## Clostridioides difficile 630 proteome changes in co-culture with Agathobacter rectalis versus mono-culture (rows 1–203 of 609)

Clostridioides difficile 630 was grown anaerobically in mGAM medium either alone or together with Agathobacter rectalis, and the C. difficile proteins were compared between the two conditions. In pure culture, C. difficile raises the pH of the medium through amino acid fermentation. A. rectalis instead acidifies it through carbohydrate fermentation, so the two conditions differ in chemistry as well as in the presence of a partner.

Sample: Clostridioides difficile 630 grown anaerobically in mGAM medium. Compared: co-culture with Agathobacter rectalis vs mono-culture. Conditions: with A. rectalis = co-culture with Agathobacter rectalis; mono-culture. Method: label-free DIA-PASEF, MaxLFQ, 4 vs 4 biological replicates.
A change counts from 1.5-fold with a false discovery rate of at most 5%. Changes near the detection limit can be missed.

Of 1755 proteins tested, 327 were higher and 282 lower in “with A. rectalis” than in “mono-culture”.

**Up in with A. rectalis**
Symbol,Protein,Fold,q
hcp,Hydroxylamine reductase,100×,1e-14
panC,Pantothenate synthetase,92×,1e-11
purH,Bifunctional purine biosynthesis protein PurH,14×,5e-13
purL,Phosphoribosylformylglycinamidine synthase,8.3×,2e-12
purF,Amidophosphoribosyltransferase,7.6×,5e-12
purE,N5-carboxyaminoimidazole ribonucleotide mutase,7.3×,1e-11
purD,Phosphoribosylamine--glycine ligase,6.5×,7e-12
purB,Adenylosuccinate lyase,6×,3e-10
garR,Tartronate semialdehyde reductase,5.5×,7e-09
purC,Phosphoribosylaminoimidazole-succinocarboxamide synthase,4.2×,2e-11
CD630_14660,"ABC-type transport system, ATP-binding protein",4.2×,6e-08
CD630_27900,LmbE-like deacetylase,4.1×,3e-05
glnA,glutamine synthetase,3.9×,1e-09
bioB,Biotin synthase,3.9×,9e-08
argS,Arginine--tRNA ligase,3.8×,2e-10
CD630_04890,phosphoribosylaminoimidazolesuccinocarboxamide synthase,3.7×,1e-09
purN,Phosphoribosylglycinamide formyltransferase,3.6×,3e-08
CD630_00181,Uncharacterized protein,3.3×,9e-05
CD630_11730,FAD-linked oxidase,3.2×,5e-08
ppdK,"Pyruvate, phosphate dikinase",3.2×,3e-10
etfB4,Electron transfer flavoprotein small subunit,3.1×,1e-06
cwp21,"Cell surface peptidase, M4 family-cwp20",3.1×,3e-07
ileS,Isoleucine--tRNA ligase,3×,2e-09
ppaC,inorganic diphosphatase,3×,9e-09
prdE,Proline reductase PrdE,3×,1e-06
def2,Peptide deformylase,3×,3e-08
CD630_11690,"Transcriptional regulator, GntR family",3×,9e-09
pgk,Phosphoglycerate kinase,2.9×,2e-09
CD630_23180,Phosphohexomutase,2.9×,2e-09
pgmA,Phosphoglucomutase,2.9×,2e-08
dapB1,4-hydroxy-tetrahydrodipicolinate reductase,2.8×,5e-09
cspA,Cold shock protein,2.8×,2e-07
pheT,Phenylalanine--tRNA ligase beta subunit,2.8×,4e-09
serS1,Serine--tRNA ligase,2.8×,2e-09
CD630_17490,2-hydroxyacyl-CoA dehydratase,2.8×,2e-09
bglA2,"6-phospho-beta-glucosidase, bglA2",2.7×,4e-08
CD630_23230,Sugar-phosphate dehydrogenase,2.7×,9e-10
CD630_30120,Alpha-mannosidase,2.7×,1e-08
gpmI,"2,3-bisphosphoglycerate-independent phosphoglycerate mutase",2.7×,7e-09
plfB,Formate acetyltransferase,2.7×,2e-09
iunH,"Nucleoside hydrolase, IUNH family",2.7×,6e-09
etfA4,Electron transfer flavoprotein subunit alpha,2.7×,8e-08
argG,Argininosuccinate synthase,2.6×,4e-08
gapB,Glyceraldehyde-3-phosphate dehydrogenase,2.6×,2e-09
leuS,Leucine--tRNA ligase,2.6×,5e-09
CD630_30090,"Pyridine nucleotide-disulphide oxidoreductase, class I",2.6×,9e-08
pheA,Bifunctional chorismate mutase/prephenate dehydratase,2.5×,8e-06
CD630_13920,Endoribonuclease,2.5×,0.0003
scoC,HPr kinase/phosphorylase,2.5×,1e-06
hisD,Histidinol dehydrogenase,2.5×,4e-06
CD630_28110,Hydroxyacid dehydrogenase,2.5×,2e-08
guaB,Inositol-5'-monophosphate dehydrogenase (IMP dehydrogenase) (IMPDH) (IMPD),2.5×,3e-09
CD630_23960,Flavin reductase like domain-containing protein,2.5×,4e-07
pfkA,ATP-dependent 6-phosphofructokinase,2.5×,7e-08
rpsU,Small ribosomal subunit protein bS21,2.4×,1e-05
CD630_19720,"Peptidase, M20A family",2.4×,4e-08
iorB,Indole pyruvate ferredoxin/flavodoxin oxidoreductase,2.4×,3e-08
hemB,Delta-aminolevulinic acid dehydratase,2.4×,5e-08
CD630_09870,Phosphatase/hydrolase,2.4×,2e-06
guaA,GMP synthase [glutamine-hydrolyzing],2.4×,1e-08
tkt',"Transketolase, central and C-terminal (Sedoheptulose-7-phosphate:D-glyceraldehyde-3-phosphate glycolaldehydetransferase)",2.3×,2e-08
pfo,Pyruvate:ferredoxin oxidoreductase,2.3×,2e-08
CD630_11560,Transglutaminase-like domain-containing protein,2.3×,4e-08
aroB,3-dehydroquinate synthase,2.3×,6e-07
CD630_31830,"Peptidase, M20 family",2.3×,2e-07
grpE,Protein GrpE,2.3×,8e-09
pyk,Pyruvate kinase,2.3×,4e-09
carB2,Carbamoyl phosphate synthase large chain,2.3×,6e-08
CD630_25150,Aminotransferase,2.3×,7e-09
4hbD,4-hydroxybutyrate dehydrogenase (4-hydroxybutanoate:NAD+ oxidoreductase),2.3×,9e-09
CD630_17180,Hydantoinase,2.3×,2e-07
tgt,Queuine tRNA-ribosyltransferase,2.3×,2e-07
CD630_10740,"PTS system, mannose/fructose/sorbose IIA component",2.3×,0.0008
CD630_08490,Glutamate carboxypeptidase,2.3×,3e-08
prdB,Proline reductase (Selenocysteine),2.3×,5e-09
dnaK,Chaperone protein DnaK,2.3×,3e-09
CD630_05280,Peptidase M20 domain-containing protein 2,2.2×,2e-08
CD630_30990,Peptidase M20 domain-containing protein 2,2.2×,8e-08
CD630_23820,Pyridoxal phosphate-dependent transferase,2.2×,3e-07
CD630_08930,Iron-dependent hydrogenase,2.2×,5e-09
cfa,Cyclopropane-fatty-acyl-phospholipid synthase,2.2×,9e-09
pnp,Polyribonucleotide nucleotidyltransferase,2.2×,1e-08
CD630_09100,Phage protein,2.2×,2e-08
mtlD,Mannitol-1-phosphate 5-dehydrogenase,2.2×,9e-07
mapA,Maltose phosphorylase/glycosyl hydrolase/vacuolar acid trehalase,2.2×,3e-06
iorA,Indolepyruvate oxidoreductase subunit IorA,2.2×,8e-08
carB1,Carbamoyl phosphate synthase large chain,2.2×,2e-08
prdA,D-proline reductase proprotein prdA,2.2×,4e-08
CD630_36070,Iron-sulfur assembly protein,2.2×,2e-08
deoB,Phosphopentomutase,2.2×,8e-09

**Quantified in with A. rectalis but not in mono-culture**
Symbol,Protein,Replicates detected
CD630_21690,Iron-sulfur binding protein,4/4
CD630_08770,"ABC-type transport system, sugar-family ATP-binding protein",4/4
CD630_10290,Cell wall anchored protein,4/4
glpK1,glycerol kinase,4/4
CD630_25560,"PTS system, fructose/mannitol-family IIAB component",4/4

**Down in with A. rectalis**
Gene name,Protein name,Fold,q
sipL,Spore coat protein,28×,9e-09
CD630_05880,Uncharacterized protein,18×,2e-12
cwp14,Cell wall-binding protein cwp14,16×,7e-12
celB,Permease IIC component,16×,5e-12
cwpV,Hemagglutinin/adhesin cwpV,15×,5e-11
cwp5,Cell surface protein cwp5,14×,3e-11
cwp84,Cell surface protein cwp84,11×,1e-11
cwp2,Cell wall binding protein cwp2,9.8×,2e-12
CD630_26980,Membrane protein,9.8×,6e-08
cwp66,Cell surface protein cwp66,7.3×,1e-11
CD630_25130,Translation inhibitor endoribonuclease,7.3×,2e-11
cwp19,Cell surface protein cwp19,6.8×,5e-08
cwp6,"N-acetylmuramoyl-L-alanine amidase,autolysin cwp6",6.3×,1e-10
slpA,Precursor of the S-layer proteins,6.2×,2e-12
trxA2,Thioredoxin,6.1×,4e-09
CD630_30130,"PTS system, mannose-specfic IIC component",5.8×,2e-07
secE,Protein translocase subunit SecE,5.7×,3e-11
grdA,Glycine reductase complex selenoprotein A (Selenocysteine),5.6×,1e-07
CD630_29610,Uncharacterized protein,5.5×,2e-09
CD630_25320,"Aminotransferase, alanine--glyoxylate transaminase",5.4×,2e-08
rbo,Desulfoferrodoxin,4.5×,2e-08
atpI,V-type sodium ATP synthase subunit I,4.5×,6e-06
cwp27,Cell wall binding protein cwp27,4.4×,3e-10
CD630_36690,Exported protein,4.4×,4e-10
CD630_19801,Thiamine-binding protein domain-containing protein,4.4×,9e-09
CD630_23650,"ABC-type transport system,nitrate/sulfonate/taurine extracellular solute-binding protein",4.3×,2e-08
grdB,Glycine reductase complex component B gamma subunit (Selenocysteine),4.1×,7e-08
CD630_02090,Tagatose 6-phosphate kinase,4×,6e-08
cwp12,Cell wall binding protein cwp12,4×,7e-06
atpA,V-type ATP synthase alpha chain,3.9×,2e-08
cwp18,Cell wall-binding protein cwp18,3.7×,1e-10
atpE,V-type ATP synthase subunit E,3.7×,2e-07
spoVS,Stage V sporulation protein S,3.7×,7e-09
cwp29,Cell surface protein cwp29,3.6×,4e-10
CD630_34580,Membrane protein,3.6×,1e-06
CD630_08100,Flavodoxin/nitric oxide synthase,3.6×,7e-08
rbsB,"ABC-type transport system, ribose-specific extracellular solute-binding protein",3.6×,3e-08
CD630_16930,Dinitrogenase iron-molybdenum cofactor,3.5×,1e-07
CD630_21050,"ABC-type transport system, multidrug-family ATP-binding protein",3.5×,0.004
CD630_14740,Rubrerythrin (Rr),3.4×,1e-08
rpmA,Large ribosomal subunit protein bL27,3.4×,9e-07
atpB,V-type ATP synthase beta chain,3.4×,8e-08
atpC,V-type ATP synthase subunit C,3.3×,6e-08
CD630_05870,Cystatin domain-containing protein,3.3×,1e-07
hpt1,Hypoxanthine phosphoribosyltransferase,3.2×,2e-08
CD630_23690,Uncharacterized protein,3.2×,2e-07
oppA,"ABC-type transport system, oligopeptide-family extracellular solute-binding protein",3.1×,7e-08
grdE,Glycine reductase complex component B subunits alpha and beta (Selenoprotein PB alpha/beta),3.1×,1e-08
CD630_26270,UPF0237 protein CD630_26270,3×,4e-10
CD630_28280,Aminotransferase,3×,1e-08
CD630_13200,"Peptidase, M16 family",3×,2e-08
sip2,Signal peptidase I,3×,9e-07
CD630_26260,UPF0210 protein CD630_26260,2.9×,4e-09
CD630_15240,Rubrerythrin,2.9×,7e-08
grdC,Glycine reductase complex component C subunit beta (Protein PC beta),2.9×,5e-07
CD630_02080,"PTS system, fructose-like IIB component",2.9×,2e-08
pgi,Glucose-6-phosphate isomerase,2.8×,2e-08
cwp9,Cell wall binding protein cwp9,2.7×,1e-07
CD630_25020,Pyridoxal phosphate-dependent transferase,2.7×,9e-09
CD630_20610,LUD domain-containing protein,2.7×,2e-07
CD630_11350,SH3-domain protein,2.7×,4e-08
CD630_20460,Uncharacterized protein,2.6×,1e-05
CD630_27480,Acyltransferase,2.6×,1e-05
flgE,Flagellar hook protein FlgE,2.5×,2e-08
CD630_07800,DUF1177 domain-containing protein,2.5×,3e-05
grdD,Glycine reductase complex component C subunit alpha (Protein PC alpha),2.5×,9e-07
CD630_08300,Membrane protein,2.4×,3e-08
CD630_28190,Amino acid racemase,2.4×,1e-07
opuCA,Quaternary amine transport ATP-binding protein,2.4×,2e-08
CD630_09570,Phage lipoprotein,2.4×,7e-06
CD630_26120,Amino acid permease,2.4×,3e-07
CD630_21780,"Oxidoreductase, Fe-S subunit",2.3×,1e-07
CD630_08970,Uncharacterized protein,2.3×,1e-07
dapA2,4-hydroxy-tetrahydrodipicolinate synthase,2.3×,4e-08
fchA,"Methenyltetrahydrofolate cyclohydrolase (5,10-methenyltetrahydrofolate 5-hydrolase)",2.3×,2e-07
trxB3,Thioredoxin reductase,2.3×,7e-08
ssuA,"ABC-type transport system,alkanesulfonates-family extracellular solute-binding protein",2.3×,9e-07
CD630_19930,Decarboxylase,2.3×,2e-07
spoIIAA,Anti-sigma F factor antagonist,2.3×,5e-06
CD630_16530,Lipoprotein,2.3×,5e-06
ldh,L-lactate dehydrogenase,2.3×,9e-06
CD630_32320,UPF0597 protein CD630_32320,2.2×,3e-08
CD630_00080,DUF948 domain-containing protein,2.2×,2e-07
cwp16,"N-acetylmuramoyl-L-alanine amidase,autolysin cwp16",2.2×,1e-07
CD630_07170,"Bifunctional carbon monoxide dehydrogenase/acetyl-CoA synthase, accessory protein",2.2×,4e-08
pip,Proline iminopeptidase,2.2×,2e-08
CD630_06271,Ferredoxin,2.2×,0.001
CD630_07270,"Bifunctional carbon monoxide dehydrogenase/acetyl-CoA synthase, methyltransferase subunit",2.2×,1e-08
gabT,4-aminobutyrate aminotransferase,2.2×,2e-08
hisF,Imidazole glycerol phosphate synthase subunit HisF,2.2×,2e-08

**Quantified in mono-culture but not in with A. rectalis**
Gene,Protein,Replicates detected
sspA,"Small, acid-soluble spore protein alpha",4/4
rbr1,Rubrerythrin,4/4
sspB,"Small, acid-soluble spore protein beta",4/4
cwp25,Cell wall-binding protein cwp25,4/4
CD630_34940,Spore protein,4/4
CD630_26871,Uncharacterized protein,4/4
CD630_23750,DUF1540 domain-containing protein,4/4
CD630_10650,Uncharacterized protein,4/4
spoIIIAH,Stage III sporulation protein AH,4/4
ssb,Single-stranded DNA-binding protein,4/4
CD630_28090,DUF1540 domain-containing protein,4/4
CD630_36520,"Peptidase, M1 family",4/4
CD630_23730,CstA-like carbon starvation protein,4/4
CD630_18800,Cupin type-2 domain-containing protein,4/4
CD630_01250,Cell wall endopeptidase,4/4
spoVT,Stage V sporulation protein T,4/4
cotG,Spore coat protein-manganese catalase,4/4
CD630_26410,Sporulation protein,4/4

De novo purine biosynthesis enzymes (PurH, PurL, PurF, PurE, PurD, PurB, PurC, PurN) are consistently higher in co-culture. Spore proteins (SspA, SspB, SpoIIIAH, SipL) and many S-layer and cell wall proteins (SlpA, Cwp2, Cwp84, Cwp66, CwpV) are lower or not detected, suggesting less sporulation and surface-layer remodelling. Glycine reductase subunits fall while proline reductase PrdE rises. C. difficile is the minority species in this mixture, and some very large folds may partly reflect proteins near the detection limit. Each condition came from a single 50 ml culture split into four aliquots, so the replicates capture processing and measurement variation, not independent biological replicates.